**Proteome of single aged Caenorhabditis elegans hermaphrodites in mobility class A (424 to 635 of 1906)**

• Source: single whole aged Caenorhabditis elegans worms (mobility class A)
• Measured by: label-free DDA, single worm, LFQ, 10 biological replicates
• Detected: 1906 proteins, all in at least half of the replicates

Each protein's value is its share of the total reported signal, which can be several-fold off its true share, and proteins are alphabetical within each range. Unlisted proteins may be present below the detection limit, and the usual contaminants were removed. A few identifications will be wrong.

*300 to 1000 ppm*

| gene | accession | name |
| --- | --- | --- |
| acbp-1 | O01805 | Acyl-CoA-binding protein homolog 1 |
| acdh-10 | Q22347 | Probable medium-chain specific acyl-CoA dehydrogenase 10, mitochondrial |
| acdh-7 | Q22781 | Acyl CoA DeHydrogenase |
| adss-1 | P91134 | Adenylosuccinate synthetase |
| alh-1 | Q20780 | Aldedh domain-containing protein |
| asb-1 | Q20053 | ATP synthase F(0) complex subunit B1, mitochondrial |
| bicd-1 | V6CJ04 | Protein bicaudal D homolog |
| C15H9.9 | Q18032 | Protein sleepless |
| C32D5.8 | Q09489 | Thioredoxin domain-containing protein |
| CELE_F36A2.7 | P90860 | Cytochrome c oxidase subunit 4 |
| CELE_F45H10.2 | O45525 | Complex III subunit 8 |
| CELE_F54F7.3 | Q20790 | DUF19 domain-containing protein |
| CELE_F55B11.4 | O17890 | UPAR/Ly6 domain-containing protein |
| CELE_R13H4.2 | A5Z2W3 | Uncharacterized protein |
| CELE_T02H6.11 | Q9N5E4 | Complex III subunit VII |
| CELE_Y37E3.17 | H2L0N9 | Dimethylglycine dehydrogenase, mitochondrial |
| cey-3 | P91398 | CSD domain-containing protein |
| cmd-1 | O16305 | Calmodulin |
| cox-4 | Q9U329 | Cytochrome c oxidase subunit 4 |
| dhs-12 | G5EG13 | DeHydrogenases, Short chain |
| dnpp-1 | Q19087 | Aspartyl aminopeptidase |
| eif-2gamma | Q95XR0 | Protein-synthesizing GTPase |
| emb-9 | P17139 | Collagen alpha-1(IV) chain |
| erfa-1 | O16520 | Eukaryotic peptide chain release factor subunit 1 |
| fkb-6 | O45418 | Peptidylprolyl isomerase |
| fum-1 | O17214 | Probable fumarate hydratase, mitochondrial |
| gln-3 | Q9U307 | Glutamine synthetase |
| gst-39 | Q9NAB0 | Glutathione S-Transferase |
| hip-1 | G5EE04 | TPR_REGION domain-containing protein |
| hmg-1.1 | G5EFV4 | HMG box domain-containing protein |
| hpo-32 | P91017 | Remorin_C domain-containing protein |
| hsp-12.2 | P34328 | Heat shock protein Hsp-12.2 |
| htz-1 | Q27511 | Histone H2A.V |
| idh-1 | H9G2T4 | Isocitrate dehydrogenase |
| lbp-6 | O01812 | Fatty acid-binding protein homolog 6 |
| lec-8 | Q09610 | Probable galaptin lec-8 |
| lec-9 | G5EC10 | Galectin |
| lmn-1 | Q21443 | Lamin-1 |
| msd-2 | G5EEJ7 | MSP domain-containing protein |
| mtch-1 | H2KYJ5 | MiTochondrial Carrier Homolog |
| myo-1 | P02567 | Myosin-1 |
| myo-3 | P12844 | Myosin-3 |
| npp-9 | Q21021 | Nuclear Pore complex Protein |
| numr-2 | Q19209 | NUclear localized Metal Responsive |
| pam-1 | Q4TT88 | Puromycin-sensitive aminopeptidase |
| pas-1 | O17586 | Proteasome subunit alpha type-6 |
| pat-10 | G5EF37 | Paralysed Arrest at Two-fold |
| pdhb-1 | O44451 | Pyruvate dehydrogenase E1 component subunit beta, mitochondrial |
| pfn-2 | Q20025 | Profilin-2 |
| pfn-3 | Q21193 | Profilin-3 |
| pgk-1 | P91427 | Probable phosphoglycerate kinase |
| phb-1 | Q9BKU4 | Mitochondrial prohibitin complex protein 1 |
| pqn-52 | G4SL51 | Prion-like-(Q/N-rich)-domain-bearing protein |
| rab-1 | Q9UAQ6 | RAB family |
| ran-4 | Q21735 | Probable nuclear transport factor 2 |
| rme-1 | Q9N5B7 | Receptor Mediated Endocytosis |
| rpl-36A | P48166 | Large ribosomal subunit protein eL42 |
| rpl-38 | O17570 | Large ribosomal subunit protein eL38 |
| snr-1 | Q17348 | Small nuclear ribonucleoprotein Sm D3 |
| snr-4 | Q18786 | Probable small nuclear ribonucleoprotein Sm D2 |
| spp-9 | Q22776 | Saposin B-type domain-containing protein |
| srp-7 | G5EBT3 | SERPIN domain-containing protein |
| strl-1 | O17883 | Steroidogenic acute regulatory-like protein 1 |
| T28D9.1 | Q10020 | Uncharacterized protein T28D9.1 |
| trap-1 | Q95XT5 | Signal sequence receptor subunit alpha |
| tth-1 | O17389 | Thymosin beta |
| ttr-26 | Q9XXR5 | TransThyretin-Related family domain |
| ttr-35 | Q19694 | TransThyretin-Related family domain |
| ttr-36 | Q45EK1 | TransThyretin-Related family domain |
| ugt-29 | H2L0C9 | Glucuronosyltransferase |
| vha-14 | P34462 | V-type proton ATPase subunit D |
| zig-11 | Q9BPN5 | Ig-like domain-containing protein |

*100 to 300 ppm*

| gene | accession | description |
| --- | --- | --- |
| aagr-2 | Q21750 | P-type domain-containing protein |
| acdh-3 | O44549 | Acyl CoA DeHydrogenase |
| acdh-9 | Q95YB2 | Acyl CoA DeHydrogenase |
| acp-6 | Q9GUF2 | ACid Phosphatase family |
| acs-4 | Q20121 | Fatty Acid CoA Synthetase family |
| adk-1 | Q93934 | Adenosine kinase |
| alh-6 | G5EC31 | Multifunctional fusion protein |
| arf-3 | G5EFK4 | ADP-Ribosylation Factor homolog |
| C07D8.6 | P91020 | Aldo_ket_red domain-containing protein |
| C17F4.7 | Q9BKP8 | MD-2-related lipid-recognition domain-containing protein |
| C18A3.3 | Q09958 | Probable rRNA-processing protein EBP2 homolog |
| C45B2.1 | Q95YC6 | Neuropeptide-Like Protein |
| cand-1 | G5ED41 | Cullin-associated NEDD8-dissociated protein 1 |
| cas-1 | H2L023 | Adenylyl cyclase-associated protein |
| cct-2 | P47207 | T-complex protein 1 subunit beta |
| cct-3 | Q9N4J8 | T-complex protein 1 subunit gamma |
| cct-6 | P46550 | T-complex protein 1 subunit zeta |
| cct-7 | Q9TZS5 | T-complex protein 1 subunit eta |
| cct-8 | Q9N358 | T-complex protein 1 subunit theta |
| CELE_D1086.1 | O17726 | DUF19 domain-containing protein |
| CELE_F54E2.1 | Q9TXK1 | CUB_2 domain-containing protein |
| CELE_K06G5.1 | Q9XUT9 | VWFA domain-containing protein |
| CELE_K11D12.13 | Q4R127 | BPTI/Kunitz inhibitor domain-containing protein |
| CELE_R04F11.2 | Q21732 | ATP synthase subunit e, mitochondrial |
| CELE_R151.2 | Q9BI73 | Ribose-phosphate diphosphokinase |
| CELE_T13F3.6 | O18089 | DUF19 domain-containing protein |
| CELE_T19D12.4 | O76836 | VWFA domain-containing protein |
| CELE_T23E7.2 | A0A5E4LWN1 | Fibronectin type-III domain-containing protein |
| CELE_Y39B6A.1 | Q9NES7 | Histidine-rich glycoprotein-like |
| CELE_Y47G6A.22 | Q8MXS8 | DeHydrogenases, Short chain |
| CELE_Y51H7C.1 | Q9N3I0 | CLIP domain-containing serine protease |
| CELE_ZK809.3 | Q23597 | Complex I-B17 |
| cey-1 | O62213 | CSD domain-containing protein |
| cisd-1 | Q5FC71 | ZnF_CDGSH domain-containing protein |
| cle-1 | G5EDQ4 | CLE-1C protein |
| col-140 | Q19813 | Col_cuticle_N domain-containing protein |
| cox-6A | Q20779 | Cytochrome c oxidase subunit 6A, mitochondrial |
| cox-6b | Q9BL34 | Cytochrome OXidase assembly protein |
| cpn-1 | G5EFB5 | CPN-1 |
| csq-1 | Q20203 | Calsequestrin |
| csr-1 | Q27GU1 | Piwi domain-containing protein |
| ddp-1 | Q9N408 | Mitochondrial import inner membrane translocase subunit Tim8 |
| djr-1.1 | P90994 | Glutathione-independent glyoxalase DJR-1.1 |
| dlst-1 | O45148 | Dihydrolipoyllysine-residue succinyltransferase component of 2-oxoglutarate dehydrogenase complex, mitochondrial |
| eef-1B.1 | P34460 | Probable elongation factor 1-beta/1-delta 1 |
| egl-45 | P34339 | Eukaryotic translation initiation factor 3 subunit A |
| eif-1.a | Q9TXU7 | Eukaryotic translation initiation factor 4C |
| eif-3.F | Q18967 | Eukaryotic translation initiation factor 3 subunit F |
| erm-1 | G5EBK3 | Moesin/ezrin/radixin homolog 1 |
| F09E5.3 | Q19264 | Putative deoxyribose-phosphate aldolase |
| F14E5.2 | Q19459 | Golgi apparatus protein 1 homolog |
| F38B2.4 | Q20140 | Adenylate kinase isoenzyme 1 |
| F44E2.8 | P34438 | Uncharacterized protein F44E2.8 |
| fasn-1 | P91871 | 3-oxoacyl-[acyl-carrier-protein] reductase |
| fbp-1 | G5EBJ7 | Fructose-bisphosphatase |
| gmpr-1 | O16294 | GMP reductase |
| gpb-1 | P17343 | Guanine nucleotide-binding protein subunit beta-1 |
| gpc-2 | G5ECT6 | G protein gamma domain-containing protein |
| gsr-1 | Q93379 | Glutathione reductase, mitochondrial |
| gst-7 | P91253 | Probable glutathione S-transferase 7 |
| haao-1 | Q19341 | 3-hydroxyanthranilate 3,4-dioxygenase |
| hex-1 | Q22492 | Beta-hexosaminidase A |
| his-74 | Q27532 | Histone H3.3-like type 2 |
| hprt-1 | Q9NF11 | Hypoxanthine phosphoribosyltransferase |
| hsp-110 | Q05036 | Heat shock protein 110 |
| idha-1 | Q93714 | Probable isocitrate dehydrogenase [NAD] subunit alpha, mitochondrial |
| idhg-1 | Q20049 | Isocitrate dehydrogenase |
| ife-1 | O45551 | Eukaryotic translation initiation factor 4E-1 |
| iff-2 | Q20751 | Eukaryotic translation initiation factor 5A-2 |
| ipgm-1 | G5EFZ1 | 2,3-bisphosphoglycerate-independent phosphoglycerate mutase |
| ivd-1 | G5EEH6 | Butyryl-CoA dehydrogenase |
| kars-1 | Q22099 | Lysine--tRNA ligase |
| kin-2 | P30625 | cAMP-dependent protein kinase regulatory subunit |
| kynu-1 | Q18026 | Kynureninase |
| lap-2 | Q27245 | Putative aminopeptidase W07G4.4 |
| lbp-1 | Q20223 | Fatty acid-binding protein homolog 1 |
| lec-4 | Q18625 | Galectin |
| let-754 | P34346 | Adenylate kinase |
| mlp-1 | H2KZV8 | LIM zinc-binding domain-containing protein |
| nkb-1 | Q93235 | Sodium/potassium-transporting ATPase subunit beta-1 |
| nkb-3 | Q9XUY5 | Probable sodium/potassium-transporting ATPase subunit beta-3 |
| nmy-1 | A0A5E4LXR0 | Non-muscle MYosin |
| nrf-5 | Q93796 | Nose resistant to fluoxetine protein 5 |
| nsun-1 | Q9TYV5 | 26S rRNA (cytosine-C(5))-methyltransferase nsun-1 |
| pars-1 | Q22620 | Prolyl-tRNA synthetase |
| pas-4 | Q95005 | Proteasome subunit alpha type-7 |
| pas-5 | Q95008 | Proteasome subunit alpha type-5 |
| pas-6 | O44156 | Proteasome subunit alpha type-1 |
| pas-7 | Q09583 | Proteasome subunit alpha type-3 |
| pat-12 | Q95QA6 | Protein pat-12 |
| pbs-1 | Q966I8 | Proteasome subunit beta |
| pcca-1 | Q19842 | Propionyl-CoA carboxylase alpha chain, mitochondrial |
| pcp-5 | P34676 | Prolyl carboxy peptidase like protein 5 |
| pdha-1 | P52899 | Probable pyruvate dehydrogenase E1 component subunit alpha, mitochondrial |
| pdi-6 | Q11067 | Protein disulfide-isomerase A6 homolog |
| pgl-1 | Q9TZQ3 | Guanyl-specific ribonuclease pgl-1 |
| plp-1 | Q94230 | Transcriptional activator plp-1 |
| pmt-2 | Q22993 | Phosphoethanolamine N-methyltransferase 2 |
| prmt-1 | Q9U2X0 | Protein arginine N-methyltransferase 1 |
| rab-11.1 | O01803 | Ras-related protein rab-11.1 |
| rho-1 | Q22038 | Ras-like GTP-binding protein rhoA |
| ribo-1 | Q9GZH4 | Dolichyl-diphosphooligosaccharide--protein glycosyltransferase subunit 1 |
| rla-2 | Q9U1X9 | 60S acidic ribosomal protein P2 |
| rop-1 | Q27274 | RNA-binding protein RO60 |
| rpl-23A.1 | P48162 | Large ribosomal subunit protein uL23A |
| rpn-1 | Q9GZH5 | 26S proteasome non-ATPase regulatory subunit 2 |
| rpn-9 | Q22253 | 26S proteasome non-ATPase regulatory subunit 13 |
| rpt-3 | P46502 | Probable 26S proteasome regulatory subunit 6B |
| sec-61.a | O18239 | Plug_translocon domain-containing protein |
| snr-2 | P91918 | Probable small nuclear ribonucleoprotein-associated protein B |
| snr-3 | Q10013 | Probable small nuclear ribonucleoprotein Sm D1 |
| sod-2 | P31161 | Superoxide dismutase [Mn] 1, mitochondrial |
| srp-1 | G5EE40 | SERPIN domain-containing protein |
| srpa-72 | P91240 | Signal recognition particle subunit SRP72 |
| ssp-9 | Q23058 | Sperm-specific class P protein 9/11 |
| suca-1 | P53588 | Succinate--CoA ligase [ADP-forming] subunit beta, mitochondrial |
| sucl-1 | P53596 | Succinate--CoA ligase [ADP/GDP-forming] subunit alpha, mitochondrial |
| T19H12.2 | O01615 | Acidic leucine-rich nuclear phosphoprotein 32-related protein 2 |
| T22D1.3 | Q9GZH3 | Inosine-5'-monophosphate dehydrogenase |
| tald-1 | Q966C7 | Transaldolase |
| tba-1 | O18688 | Tubulin alpha chain |
| tba-7 | O18154 | Tubulin alpha chain |
| tcc-1 | Q9GRZ9 | Transmembrane and Coiled-Coil protein |
| toe-1 | Q23495 | HEAT repeat-containing protein 1 homolog |
| tsn-1 | Q19328 | Staphylococcal nuclease domain-containing protein |
| ttr-41 | Q86NH9 | TransThyretin-Related family domain |
| ttr-54 | Q22499 | TransThyretin-Related family domain |
| tyr-4 | O01497 | TYRosinase |
| ucr-11 | Q8MXI1 | Ubiquinol-Cytochrome c oxidoReductase complex |
| ucr-2.3 | Q9TZ33 | Peptidase_M16 domain-containing protein |
| unc-22 | Q23551 | Twitchin |
| unc-52 | H9G352 | Basement membrane proteoglycan |
| upb-1 | Q19437 | CN hydrolase domain-containing protein |
| vgln-1 | Q17832 | ViGiLN homolog |
| vha-19 | Q9TYW1 | V-type proton ATPase subunit S1 |
| vha-5 | G5EEK9 | V-type proton ATPase 116 kDa subunit a 2 |
| vha-9 | Q23680 | Probable V-type proton ATPase subunit F |
| vpr-1 | O44782 | Major sperm protein |
| Y52B11A.8 | Q9U256 | Phospholipase A2-like protein Y52B11A.8 |
| zig-12 | Q21465 | Ig-like domain-containing protein |